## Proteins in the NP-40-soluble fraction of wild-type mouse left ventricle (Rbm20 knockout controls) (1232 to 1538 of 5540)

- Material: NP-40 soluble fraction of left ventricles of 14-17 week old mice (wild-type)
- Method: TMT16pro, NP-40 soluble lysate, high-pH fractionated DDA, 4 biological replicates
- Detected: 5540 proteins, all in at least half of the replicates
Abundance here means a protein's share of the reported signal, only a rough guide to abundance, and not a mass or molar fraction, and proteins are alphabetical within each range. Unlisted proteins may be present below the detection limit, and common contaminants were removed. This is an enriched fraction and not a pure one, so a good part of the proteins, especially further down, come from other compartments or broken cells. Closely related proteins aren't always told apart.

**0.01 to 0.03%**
Aars2 (Alanine--tRNA ligase, mitochondrial) [Q14CH7]: known location: mitochondrion; Abcf3 (ATP-binding cassette sub-family F member 3) [Q8K268]; Adh1 (Alcohol dehydrogenase 1) [P00329]: known location: cytoplasm; Agps (Alkyldihydroxyacetonephosphate synthase, peroxisomal) [Q8C0I1]: known location: peroxisome; Ahsa1 (Activator of 90 kDa heat shock protein ATPase homolog 1) [Q8BK64]: known location: cytoplasm and cytosol; Alpk2 (Alpha-protein kinase 2) [Q91ZB0]: known location: basolateral cell membrane; Ap1b1 (AP-1 complex subunit beta-1) [O35643]: known location: cytoplasmic vesicle and clathrin-coated vesicle membrane; Apmap (Adipocyte plasma membrane-associated protein) [Q9D7N9]: known location: membrane; Apoc1 (Apolipoprotein C-I) [P34928]: known location: secreted; Arfgap1 (ADP-ribosylation factor GTPase-activating protein 1) [Q9EPJ9]: known location: cytoplasm and Golgi; Arhgef12 (Rho guanine nucleotide exchange factor 12) [Q8R4H2]: known location: cytoplasm and membrane; Arpc4 (Actin-related protein 2/3 complex subunit 4) [P59999]: known location: cytoplasm and cytoskeleton; Art3 (Ecto-ADP-ribosyltransferase 3) [Q8R2G4]: known location: cell membrane; Asrgl1 (Isoaspartyl peptidase/L-asparaginase) [Q8C0M9]: known location: cytoplasm; Atl2 (Atlastin-2) [Q6PA06]: known location: endoplasmic reticulum; Atp2b1 (Plasma membrane calcium-transporting ATPase 1) [G5E829]: known location: cell membrane and basolateral cell membrane.
Atp5if1 (ATPase inhibitor, mitochondrial) [O35143]: known location: mitochondrion; Atp5pd (ATP synthase peripheral stalk subunit d, mitochondrial) [Q9DCX2]: known location: mitochondrion; Atp6v1b2 (V-type proton ATPase subunit B, brain isoform) [P62814]: known location: apical cell membrane and melanosome; Blmh (Bleomycin hydrolase) [Q8R016]: known location: cytoplasm and cytoplasmic granule; Cacybp (Calcyclin-binding protein) [Q9CXW3]: known location: nucleus and cytoplasm; Cav3 (Caveolin-3) [P51637]: known location: Golgi and cell membrane; Ccar2 (Cell cycle and apoptosis regulator protein 2) [Q8VDP4]: known location: nucleus and cytoplasm; Ccdc25 (Coiled-coil domain-containing protein 25) [Q78PG9]: known location: cell membrane and endomembrane system; Celf1 (CUGBP Elav-like family member 1) [P28659]: known location: nucleus and cytoplasm; Cenpv (Centromere protein V) [Q9CXS4]: known location: chromosome and centromere; Cert1 (Ceramide transfer protein) [Q9EQG9]: known location: cytoplasm and Golgi; Cisd3 (CDGSH iron-sulfur domain-containing protein 3, mitochondrial) [B1AR13]: known location: mitochondrion; Cnbp (CCHC-type zinc finger nucleic acid binding protein) [P53996]: known location: nucleus and cytoplasm; Coa7 (Cytochrome c oxidase assembly factor 7) [Q921H9]: known location: mitochondrion; Col6a6 (Collagen alpha-6(VI) chain) [Q8C6K9]: known location: secreted and extracellular space; Copg2 (Coatomer subunit gamma-2) [Q9QXK3]: known location: cytoplasm and cytosol.
Coro1a (Coronin-1A) [O89053]: known location: cytoplasm and cytoskeleton; Cox4i1 (Cytochrome c oxidase subunit 4 isoform 1, mitochondrial) [P19783]: known location: mitochondrion; Cpox (Oxygen-dependent coproporphyrinogen-III oxidase, mitochondrial) [P36552]: known location: mitochondrion; Crot (Peroxisomal carnitine O-octanoyltransferase) [Q9DC50]: known location: peroxisome; Dctn5 (Dynactin subunit 5) [Q9QZB9]: known location: cytoplasm and cytoskeleton; Dglucy (D-glutamate cyclase, mitochondrial) [Q8BH86]: known location: mitochondrion; Dock1 (Dedicator of cytokinesis protein 1) [Q8BUR4]: known location: cytoplasm and membrane; Echdc3 (Enoyl-CoA hydratase domain-containing protein 3, mitochondrial) [Q9D7J9]: known location: mitochondrion; Egln1 (Egl nine homolog 1) [Q91YE3]: known location: cytoplasm and nucleus; Eif4a2 (Eukaryotic initiation factor 4A-II) [P10630]; Elavl1 (ELAV-like protein 1) [P70372]: known location: cytoplasm and nucleus; Esyt1 (Extended synaptotagmin-1) [Q3U7R1]: known location: endoplasmic reticulum and cell membrane; Exoc7 (Exocyst complex component 7) [O35250]: known location: cytoplasm and cytosol; Fcho2 (F-BAR domain only protein 2) [Q3UQN2]: known location: membrane and clathrin-coated pit; Flad1 (FAD synthase) [Q8R123]: known location: cytoplasm; Fn3k (Fructosamine-3-kinase) [Q9ER35].
G3bp1 (Ras GTPase-activating protein-binding protein 1) [P97855]: known location: cytoplasm and cytosol; Galk1 (Galactokinase) [Q9R0N0]; Gatb (Glutamyl-tRNA(Gln) amidotransferase subunit B, mitochondrial) [Q99JT1]: known location: mitochondrion; Glod4 (Glyoxalase domain-containing protein 4) [Q9CPV4]: known location: mitochondrion; Golgb1 (Golgi autoantigen, golgin subfamily b, macrogolgin 1) [E9PVZ8]; Gpc1 (Glypican-1) [Q9QZF2]: known location: cell membrane and endosome; Hbs1l (HBS1-like protein) [Q69ZS7]: known location: cytoplasm; Hdgf (Hepatoma-derived growth factor) [P51859]: known location: nucleus and cytoplasm; Hgs (Hepatocyte growth factor-regulated tyrosine kinase substrate) [Q99LI8]: known location: cytoplasm and early endosome membrane; Hnrnph2 (Heterogeneous nuclear ribonucleoprotein H2) [P70333]: known location: nucleus and nucleoplasm; Hnrnpr (Heterogeneous nuclear ribonucleoprotein R) [Q8VHM5]; Homer2 (Homer protein homolog 2) [Q9QWW1]: known location: cytoplasm and cell membrane; Iba57 (Iron-sulfur cluster assembly factor IBA57, mitochondrial) [Q8CAK1]: known location: mitochondrion; Itga1 (Integrin alpha-1) [Q3V3R4]: known location: membrane; Jak1 (Tyrosine-protein kinase JAK1) [P52332]: known location: endomembrane system; Kank3 (KN motif and ankyrin repeat domain-containing protein 3) [Q9Z1P7].
Kif1b (Kinesin-like protein KIF1B) [Q60575]: known location: cytoplasm and cytoskeleton; Kpna1 (Importin subunit alpha-5) [Q60960]: known location: cytoplasm and nucleus; Lancl1 (Glutathione S-transferase LANCL1) [O89112]: known location: cytoplasm and cell membrane; Lipe (Hormone-sensitive lipase) [P54310]: known location: cell membrane and membrane; Lrrc47 (Leucine-rich repeat-containing protein 47) [Q505F5]; Map1b (Microtubule-associated protein 1B) [P14873]: known location: cytoplasm and cytoskeleton; Mapk9 (Mitogen-activated protein kinase 9) [Q9WTU6]: known location: cytoplasm and nucleus; Mcam (Cell surface glycoprotein MUC18) [Q8R2Y2]: known location: membrane; Mecr (Enoyl-[acyl-carrier-protein] reductase, mitochondrial) [Q9DCS3]: known location: mitochondrion; Mesd (LRP chaperone MESD) [Q9ERE7]: known location: endoplasmic reticulum; Mical3 ([F-actin]-monooxygenase MICAL3) [Q8CJ19]: known location: cytoplasm and cell cortex; Mri1 (Methylthioribose-1-phosphate isomerase) [Q9CQT1]: known location: cytoplasm and nucleus; Mrpl22 (Large ribosomal subunit protein uL22m) [Q8BU88]: known location: mitochondrion; Mrpl44 (Large ribosomal subunit protein mL44) [Q9CY73]: known location: mitochondrion; Mrps18a (Large ribosomal subunit protein mL66) [Q99N85]: known location: mitochondrion; Mrps35 (Small ribosomal subunit protein mS35) [Q8BJZ4]: known location: mitochondrion.
Mrrf (Ribosome-recycling factor, mitochondrial) [Q9D6S7]: known location: mitochondrion; Mtor (Serine/threonine-protein kinase mTOR) [Q9JLN9]: known location: lysosome and endoplasmic reticulum; Mybbp1a (Myb-binding protein 1A) [Q7TPV4]: known location: nucleus and nucleolus; Myo18b (Myosin XVIIIb) [E9PV66]; Naprt (Nicotinate phosphoribosyltransferase) [Q8CC86]: known location: cytoplasm and cytosol; Ndufaf1 (Complex I intermediate-associated protein 30, mitochondrial) [Q9CWX2]: known location: mitochondrion; Ndufaf4 (NADH dehydrogenase [ubiquinone] 1 alpha subcomplex assembly factor 4) [Q9D1H6]: known location: mitochondrion and membrane; Nt5c1a (Cytosolic 5'-nucleotidase 1A) [A3KFX0]: known location: cytoplasm; Nudcd3 (NudC domain-containing protein 3) [Q8R1N4]; Otub1 (Ubiquitin thioesterase OTUB1) [Q7TQI3]: known location: cytoplasm; Oxsm (3-oxoacyl-[acyl-carrier-protein] synthase, mitochondrial) [Q9D404]: known location: mitochondrion; P03987 (Ig gamma-3 chain C region): known location: cell membrane and secreted; Palmd (Palmdelphin) [Q9JHU2]: known location: cytoplasm and cell projection; Parva (Alpha-parvin) [Q9EPC1]: known location: cell junction and focal adhesion; Parvb (Beta-parvin) [Q9ES46]: known location: cell junction and focal adhesion; Pcyt2 (Ethanolamine-phosphate cytidylyltransferase) [Q922E4].
Pdp1 ([Pyruvate dehydrogenase [acetyl-transferring]]-phosphatase 1, mitochondrial) [Q3UV70]: known location: mitochondrion; Pds5a (Sister chromatid cohesion protein PDS5 homolog A) [Q6A026]: known location: nucleus; Pds5b (Sister chromatid cohesion protein PDS5 homolog B) [Q4VA53]: known location: nucleus; Pdxk (Pyridoxal kinase) [Q8K183]: known location: cytoplasm and cytosol; Pik3r1 (Phosphatidylinositol 3-kinase regulatory subunit alpha) [P26450]; Plxnb2 (Plexin-B2) [B2RXS4]: known location: cell membrane; Polr2b (DNA-directed RNA polymerase II subunit RPB2) [Q8CFI7]: known location: nucleus; Ppm1a (Protein phosphatase 1A) [P49443]: known location: nucleus and cytoplasm; Ppp2r3a (3222402P14Rik protein) [B2RXC8]; Ppp2r5d (Serine/threonine-protein phosphatase 2A 56 kDa regulatory subunit) [Q7TNL5]; Ppp3ca (Protein phosphatase 3 catalytic subunit alpha) [P63328]: known location: cytoplasm and cell membrane; Prkacb (cAMP-dependent protein kinase catalytic subunit beta) [P68181]: known location: cytoplasm and cell membrane; Prpf19 (Pre-mRNA-processing factor 19) [Q99KP6]: known location: nucleus and nucleoplasm; Prxl2b (Prostamide/prostaglandin F synthase) [Q9DB60]: known location: cytoplasm and cytosol; Psma2 (Proteasome subunit alpha type-2) [P49722]: known location: cytoplasm and nucleus; Psmd4 (26S proteasome non-ATPase regulatory subunit 4) [O35226].
Qdpr (Dihydropteridine reductase) [Q8BVI4]; Qrsl1 (Glutamyl-tRNA(Gln) amidotransferase subunit A, mitochondrial) [Q9CZN8]: known location: mitochondrion; Rab2a (Ras-related protein Rab-2A) [P53994]: known location: endoplasmic reticulum and melanosome; Rab8a (Ras-related protein Rab-8A) [P55258]: known location: cell membrane and Golgi; Rabep1 (Rab GTPase-binding effector protein 1) [O35551]: known location: cytoplasm and early endosome; Rala (Ras-related protein Ral-A) [P63321]: known location: cell membrane and cleavage furrow; Raly (RNA-binding protein Raly) [Q64012]: known location: nucleus; Raph1 (Ras association (RalGDS/AF-6) and pleckstrin homology domains 1) [F2Z3U3]; Rbm14 (RNA-binding protein 14) [Q8C2Q3]: known location: nucleus and nucleolus; Rcsd1 (CapZ-interacting protein) [Q3UZA1]; Reep5 (Receptor expression-enhancing protein 5) [Q60870]: known location: endoplasmic reticulum and sarcoplasmic reticulum membrane; Rnf213 (E3 ubiquitin-protein ligase RNF213) [E9Q555]: known location: cytoplasm and cytosol; Rps21 (Small ribosomal subunit protein eS21) [Q9CQR2]: known location: cytoplasm and cytosol; Rrad (GTP-binding protein RAD) [O88667]: known location: cell membrane; Rras (Ras-related protein R-Ras) [P10833]: known location: cell membrane; Rras2 (Ras-related protein R-Ras2) [P62071]: known location: cell membrane and Golgi.
Sarnp (SAP domain-containing ribonucleoprotein) [Q9D1J3]: known location: nucleus; Sars2 (Serine--tRNA ligase, mitochondrial) [Q9JJL8]: known location: mitochondrion; Sec23a (Protein transport protein Sec23A) [Q01405]: known location: cytoplasmic vesicle and copii-coated vesicle membrane; Septin11 (Septin-11) [Q8C1B7]: known location: cytoplasm and cytoskeleton; Serpinf2 (Alpha-2-antiplasmin) [Q61247]: known location: secreted; Sgca (Alpha-sarcoglycan) [P82350]: known location: cell membrane and sarcolemma; Shmt1 (Serine hydroxymethyltransferase, cytosolic) [P50431]: known location: cytoplasm; Sirt5 (NAD-dependent protein deacylase sirtuin-5, mitochondrial) [Q8K2C6]: known location: mitochondrion and cytoplasm; Skic3 (Superkiller complex protein 3) [F8VPK0]: known location: cytoplasm and nucleus; Slc25a42 (Mitochondrial coenzyme A transporter SLC25A42) [Q8R0Y8]: known location: mitochondrion; Slc27a1 (Long-chain fatty acid transport protein 1) [Q60714]: known location: cell membrane and mitochondrion; Sms (Spermine synthase) [P97355]; Snrnp200 (U5 small nuclear ribonucleoprotein 200 kDa helicase) [Q6P4T2]: known location: nucleus; Snx1 (Sorting nexin-1) [Q9WV80]: known location: endosome membrane and Golgi; Srpra (Signal recognition particle receptor subunit alpha) [Q9DBG7]: known location: endoplasmic reticulum; Srsf1 (Serine/arginine-rich splicing factor 1) [Q6PDM2]: known location: cytoplasm and nucleus.
Stab1 (Stabilin-1) [Q8R4Y4]: known location: membrane; Stat1 (Signal transducer and activator of transcription 1) [P42225]: known location: cytoplasm and nucleus; Stom (Stomatin) [P54116]: known location: cell membrane and cytoplasm; Strip2 (Striatin-interacting proteins 2) [Q8C9H6]: known location: cytoplasm; Synj1 (Synaptojanin-1) [Q8CHC4]: known location: cytoplasm and perinuclear region; Tardbp (TAR DNA-binding protein 43) [Q921F2]: known location: nucleus and cytoplasm; Tbc1d9b (TBC1 domain family member 9B) [Q5SVR0]: known location: membrane; Timm50 (Mitochondrial import inner membrane translocase subunit TIM50) [Q9D880]: known location: mitochondrion; Tmed10 (Transmembrane emp24 domain-containing protein 10) [Q9D1D4]: known location: endoplasmic reticulum and Golgi; Tmf1 (TATA element modulatory factor) [B9EKI3]: known location: cytoplasm and nucleus; Tmx2 (Thioredoxin-related transmembrane protein 2) [Q9D710]: known location: endoplasmic reticulum and mitochondrion; Trip12 (E3 ubiquitin-protein ligase TRIP12) [G5E870]: known location: nucleus and nucleoplasm; Uba7 (Ubiquitin-like modifier-activating enzyme 7) [Q9DBK7]: known location: cytoplasm and nucleus; Ube2n (Ubiquitin-conjugating enzyme E2 N) [P61089]: known location: nucleus and cytoplasm; Ube3a (Ubiquitin-protein ligase E3A) [O08759]: known location: cytoplasm and nucleus; Ubxn6 (UBX domain-containing protein 6) [Q99PL6]: known location: cytoplasm and cytosol.
Usp4 (Ubiquitin carboxyl-terminal hydrolase 4) [P35123]: known location: cytoplasm and nucleus; Usp7 (Ubiquitin carboxyl-terminal hydrolase 7) [Q6A4J8]: known location: nucleus and cytoplasm; Vars2 (Valine--tRNA ligase, mitochondrial) [Q3U2A8]: known location: mitochondrion; Vps26a (Vacuolar protein sorting-associated protein 26A) [P40336]: known location: cytoplasm and endosome membrane; Vps26b (Vacuolar protein sorting-associated protein 26B) [Q8C0E2]: known location: cytoplasm and membrane; Vrk1 (Serine/threonine-protein kinase VRK1) [Q80X41]: known location: nucleus and cytoplasm; Xirp1 (Xin actin-binding repeat-containing protein 1) [O70373]: known location: cell junction and adherens junction; Yars2 (Tyrosine--tRNA ligase, mitochondrial) [Q8BYL4]: known location: mitochondrion; Ykt6 (Synaptobrevin homolog YKT6) [Q9CQW1]: known location: cytoplasm and cytosol; Zzef1 (Zinc finger ZZ-type and EF-hand domain-containing protein 1) [Q5SSH7].

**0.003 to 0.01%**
Abcb10 (ATP-binding cassette sub-family B member 10, mitochondrial) [Q9JI39]: known location: mitochondrion; Abcb7 (Iron-sulfur clusters transporter ABCB7, mitochondrial) [Q61102]: known location: mitochondrion; Abcc9 (ATP-binding cassette sub-family C member 9) [P70170]: known location: membrane; Acss2 (Acetyl-coenzyme A synthetase, cytoplasmic) [Q9QXG4]: known location: cytoplasm and cytosol; Adprh (ADP-ribosylhydrolase ARH1) [P54923]; Aimp1 (Aminoacyl tRNA synthase complex-interacting multifunctional protein 1) [P31230]: known location: nucleus and cytoplasm; Ak4 (Adenylate kinase 4, mitochondrial) [Q9WUR9]: known location: mitochondrion; Alad (Delta-aminolevulinic acid dehydratase) [P10518]: known location: cytoplasm and cytosol; Alas1 (5-aminolevulinate synthase, non-specific, mitochondrial) [Q8VC19]: known location: mitochondrion; Aldh1b1 (Aldehyde dehydrogenase X, mitochondrial) [Q9CZS1]: known location: mitochondrion; Aldoart2 (Fructose-bisphosphate aldolase) [A6ZI47]; Aox1 (Aldehyde oxidase 1) [O54754]: known location: cytoplasm; Ap1g1 (AP-1 complex subunit gamma-1) [P22892]: known location: Golgi and cytoplasmic vesicle; Arf3 (ADP-ribosylation factor 3) [P61205]: known location: Golgi and cytoplasm.
Btf3 (Transcription factor BTF3) [Q64152]: known location: cytoplasm and nucleus; Btf3l4 (Transcription factor BTF3 homolog 4) [Q9CQH7]; Caprin1 (Caprin-1) [Q60865]: known location: cytoplasm and cytoplasmic ribonucleoprotein granule; Cdh13 (Cadherin-13) [Q9WTR5]: known location: cell membrane and cytoplasm; Coasy (Bifunctional coenzyme A synthase) [Q9DBL7]: known location: cytoplasm and mitochondrion; Col15a1 (Collagen alpha-1(XV) chain) [O35206]: known location: secreted and extracellular space; Coq3 (Ubiquinone biosynthesis O-methyltransferase, mitochondrial) [Q8BMS4]: known location: mitochondrion; Coro7 (Coronin-7) [Q9D2V7]: known location: Golgi and cytoplasmic vesicle; Csnk2a1 (Casein kinase II subunit alpha) [Q60737]: known location: nucleus; Ctsb (Cathepsin B) [P10605]: known location: lysosome and melanosome; Cyb5r3 (NADH-cytochrome b5 reductase 3) [Q9DCN2]: known location: endoplasmic reticulum and mitochondrion; Daam1 (Disheveled-associated activator of morphogenesis 1) [Q8BPM0]: known location: cytoplasm and cytoskeleton; Dcaf6 (DDB1- and CUL4-associated factor 6) [Q9DC22]: known location: nucleus; Dek (Protein DEK) [Q7TNV0]: known location: nucleus.
Dhrs7 (Dehydrogenase/reductase SDR family member 7) [Q9CXR1]: known location: endoplasmic reticulum; Dnajc8 (DnaJ homolog subfamily C member 8) [Q6NZB0]: known location: nucleus; Dpp9 (Dipeptidyl peptidase 9) [Q8BVG4]: known location: cytoplasm and cytosol; E0CYV9 (Uncharacterized protein C4orf54 homolog); Eif4g3 (Eukaryotic translation initiation factor 4 gamma 3) [Q80XI3]; Esyt2 (Extended synaptotagmin-2) [Q3TZZ7]: known location: cell membrane and endoplasmic reticulum; Ethe1 (Persulfide dioxygenase ETHE1, mitochondrial) [Q9DCM0]: known location: cytoplasm and nucleus; Fam120c (Constitutive coactivator of PPAR-gamma-like protein 2) [Q8C3F2]; Fam98b (Protein FAM98B) [Q80VD1]: known location: nucleus and cytoplasm; Fastkd2 (FAST kinase domain-containing protein 2, mitochondrial) [Q922E6]: known location: mitochondrion; Fer (Tyrosine-protein kinase Fer) [P70451]: known location: cytoplasm and cytoskeleton; Fkbp15 (FK506-binding protein 15) [Q6P9Q6]: known location: cytoplasm and cell projection; Fkbp9 (Peptidyl-prolyl cis-trans isomerase FKBP9) [Q9Z247]: known location: endoplasmic reticulum; Fnbp1l (Formin-binding protein 1-like) [Q8K012]: known location: cytoplasm and cytoskeleton.
Fxr2 (RNA-binding protein FXR2) [Q9WVR4]: known location: cytoplasm and cytoplasmic ribonucleoprotein granule; Fyn (Tyrosine-protein kinase Fyn) [P39688]: known location: cytoplasm and nucleus; G6pdx (Glucose-6-phosphate 1-dehydrogenase X) [Q00612]: known location: cytoplasm and cytosol; Gcc2 (GRIP and coiled-coil domain-containing protein 2) [Q8CHG3]: known location: cytoplasm and Golgi; Gigyf2 (GRB10-interacting GYF protein 2) [Q6Y7W8]; Gimap4 (GTPase IMAP family member 4) [Q99JY3]: known location: cytoplasm and cytosol; Gmppb (Mannose-1-phosphate guanylyltransferase catalytic subunit beta) [Q8BTZ7]: known location: cytoplasm; Golga2 (Golgin subfamily A member 2) [Q921M4]: known location: Golgi and endoplasmic reticulum; Gpt2 (Alanine aminotransferase 2) [Q8BGT5]; Gsr (Glutathione reductase, mitochondrial) [P47791]: known location: mitochondrion and cytoplasm; Gyg1 (Glycogenin-1) [Q9R062]: known location: cytoplasm and nucleus; Hars2 (Histidine--tRNA ligase, mitochondrial) [Q99KK9]: known location: mitochondrion; Hnrnpab (Heterogeneous nuclear ribonucleoprotein A/B) [Q99020]: known location: nucleus and cytoplasm; Hspbp1 (Hsp70-binding protein 1) [Q99P31].
Ighg1 (Ig gamma-1 chain C region, membrane-bound form) [P01869]: known location: cell membrane; Khdrbs1 (KH domain-containing, RNA-binding, signal transduction-associated protein 1) [Q60749]: known location: nucleus and cytoplasm; Khk (Ketohexokinase) [P97328]; Ldah (Lipid droplet-associated hydrolase) [Q8BVA5]: known location: lipid droplet and endoplasmic reticulum; Lias (Lipoyl synthase, mitochondrial) [Q99M04]: known location: mitochondrion; Lman1 (Protein ERGIC-53) [Q9D0F3]: known location: endoplasmic reticulum and Golgi; Lrba (Lipopolysaccharide-responsive and beige-like anchor protein) [Q9ESE1]: known location: cell membrane and endoplasmic reticulum; Mad1l1 (Mitotic spindle assembly checkpoint protein MAD1) [Q9WTX8]: known location: nucleus and chromosome; Mark2 (Serine/threonine-protein kinase MARK2) [Q05512]: known location: cell membrane and lateral cell membrane; Mast2 (Microtubule-associated serine/threonine-protein kinase 2) [Q60592]: known location: membrane and cytoplasm; Metap1 (Methionine aminopeptidase 1) [Q8BP48]: known location: cytoplasm; Mpp7 (MAGUK p55 subfamily member 7) [Q8BVD5]: known location: membrane and lateral cell membrane; Mrpl32 (Large ribosomal subunit protein bL32m) [Q9DCI9]: known location: mitochondrion; Mrpl39 (Large ribosomal subunit protein mL39) [Q9JKF7]: known location: mitochondrion.
Mrps23 (Small ribosomal subunit protein mS23) [Q8VE22]: known location: mitochondrion; Mrps30 (Large ribosomal subunit protein mL65) [Q9D0G0]: known location: mitochondrion; Mrps33 (Small ribosomal subunit protein mS33) [Q9D2R8]: known location: mitochondrion; Mtfp1 (Mitochondrial fission process protein 1) [Q9CRB8]: known location: mitochondrion; Myef2 (Myelin expression factor 2) [Q8C854]: known location: nucleus; Myl3 (Myosin light chain 3) [P09542]; Myot (Myotilin) [Q9JIF9]: known location: cell membrane and sarcolemma; Naa25 (N-alpha-acetyltransferase 25, NatB auxiliary subunit) [Q8BWZ3]: known location: cytoplasm; Nek9 (Serine/threonine-protein kinase Nek9) [Q8K1R7]: known location: cytoplasm and nucleus; Niban1 (Protein Niban 1) [Q3UW53]: known location: cytoplasm and membrane; Niban2 (Protein Niban 2) [Q8R1F1]: known location: cytoplasm and cytosol; Nsfl1c (NSFL1 cofactor p47) [Q9CZ44]: known location: nucleus and Golgi; Nudt12 (NAD-capped RNA hydrolase NUDT12) [Q9DCN1]: known location: cytoplasm and peroxisome; Odr4 (Protein odr-4 homolog) [Q4PJX1]: known location: membrane.
Pgm2 (Phosphopentomutase) [Q7TSV4]: known location: cytoplasm and cytosol; Plcb3 (1-phosphatidylinositol 4,5-bisphosphate phosphodiesterase beta-3) [P51432]: known location: cytoplasm and membrane; Polr2a (DNA-directed RNA polymerase II subunit RPB1) [P08775]: known location: nucleus and cytoplasm; Ppia (Peptidyl-prolyl cis-trans isomerase A) [P17742]: known location: cytoplasm and secreted; Ppp1r13l (RelA-associated inhibitor) [Q5I1X5]: known location: cytoplasm and nucleus; Ppp6c (Serine/threonine-protein phosphatase 6 catalytic subunit) [Q9CQR6]: known location: mitochondrion and cytoplasm; Prkaa1 (5'-AMP-activated protein kinase catalytic subunit alpha-1) [Q5EG47]: known location: cytoplasm and nucleus; Prmt1 (Protein arginine N-methyltransferase 1) [Q9JIF0]: known location: nucleus and nucleoplasm; Psmb3 (Proteasome subunit beta type-3) [Q9R1P1]: known location: cytoplasm and nucleus; Psmd8 (26S proteasome non-ATPase regulatory subunit 8) [Q9CX56]; Psme4 (Proteasome activator complex subunit 4) [Q5SSW2]: known location: cytoplasm and cytosol; Ptcd2 (Pentatricopeptide repeat-containing protein 2, mitochondrial) [Q8R3K3]: known location: mitochondrion; Rab5b (Ras-related protein Rab-5B) [P61021]: known location: cell membrane and early endosome membrane; Rdh13 (Retinol dehydrogenase 13) [Q8CEE7]: known location: mitochondrion.
Rftn1 (Raftlin) [Q6A0D4]: known location: cell membrane and cytoplasm; Rps26 (Small ribosomal subunit protein eS26) [P62855]: known location: cytoplasm and cytosol; RtcA (RNA 3'-terminal phosphate cyclase) [Q9D7H3]: known location: nucleus and nucleoplasm; Scamp3 (Secretory carrier-associated membrane protein 3) [O35609]: known location: membrane; Scrn2 (Secernin-2) [Q8VCA8]; Serpina1a (Alpha-1-antitrypsin 1-1) [P07758]: known location: secreted; Serping1 (Plasma protease C1 inhibitor) [P97290]: known location: secreted; Setd3 (Actin-histidine N-methyltransferase) [Q91WC0]: known location: cytoplasm and nucleus; Slc4a1 (Band 3 anion transport protein) [P04919]: known location: cell membrane and basolateral cell membrane; Sntb1 (Beta-1-syntrophin) [Q99L88]: known location: cell membrane and sarcolemma; Sod1 (Superoxide dismutase [Cu-Zn]) [P08228]: known location: cytoplasm and nucleus; Srp14 (Signal recognition particle 14 kDa protein) [P16254]: known location: cytoplasm; Srsf6 (Serine/arginine-rich splicing factor 6) [Q3TWW8]: known location: nucleus; St13 (Hsc70-interacting protein) [Q99L47]: known location: cytoplasm.
Stau2 (Double-stranded RNA-binding protein Staufen homolog 2) [Q8CJ67]: known location: cytoplasm and nucleus; Stx7 (Syntaxin-7) [O70439]: known location: early endosome membrane; Sympk (Symplekin) [Q80X82]: known location: cytoplasm and cytoskeleton; Tango2 (Transport and Golgi organization 2 homolog) [P54797]: known location: cytoplasm and mitochondrion; TCAIM (T-cell activation inhibitor, mitochondrial) [Q66JZ4]: known location: mitochondrion; Tdrd3 (Tudor domain-containing protein 3) [Q91W18]: known location: cytoplasm and nucleus; Tfb2m (Dimethyladenosine transferase 2, mitochondrial) [Q3TL26]: known location: mitochondrion; Tfrc (Transferrin receptor protein 1) [Q62351]: known location: cell membrane and melanosome; Tgfbi (Transforming growth factor-beta-induced protein ig-h3) [P82198]: known location: secreted and extracellular space; Thnsl1 (Threonine synthase-like 1) [Q8BH55]; Tial1 (Nucleolysin TIAR) [P70318]: known location: nucleus and cytoplasm; Tmed2 (Transmembrane emp24 domain-containing protein 2) [Q9R0Q3]: known location: cytoplasmic vesicle membrane and cytoplasmic vesicle; Tmlhe (Trimethyllysine dioxygenase, mitochondrial) [Q91ZE0]: known location: mitochondrion; Tnks1bp1 (182 kDa tankyrase-1-binding protein) [P58871]: known location: nucleus and cytoplasm.
Trappc10 (Trafficking protein particle complex subunit 10) [Q3TLI0]: known location: Golgi; Trappc9 (Trafficking protein particle complex subunit 9) [Q3U0M1]: known location: Golgi and endoplasmic reticulum; Trim32 (E3 ubiquitin-protein ligase TRIM32) [Q8CH72]: known location: cytoplasm; Tsn (Translin) [Q62348]: known location: cytoplasm and nucleus; Ube2m (NEDD8-conjugating enzyme Ubc12) [P61082]; Ubxn4 (UBX domain-containing protein 4) [Q8VCH8]: known location: endoplasmic reticulum and nucleus; Ufd1 (Ubiquitin recognition factor in ER-associated degradation protein 1) [P70362]: known location: nucleus and cytoplasm; Usp24 (Ubiquitin carboxyl-terminal hydrolase 24) [B1AY13]; Vps18 (Vacuolar protein sorting-associated protein 18 homolog) [Q8R307]: known location: late endosome membrane and lysosome; Vps52 (Vacuolar protein sorting-associated protein 52 homolog) [Q8C754]: known location: Golgi and endosome membrane; Zfr (Zinc finger RNA-binding protein) [O88532]: known location: nucleus and cytoplasm.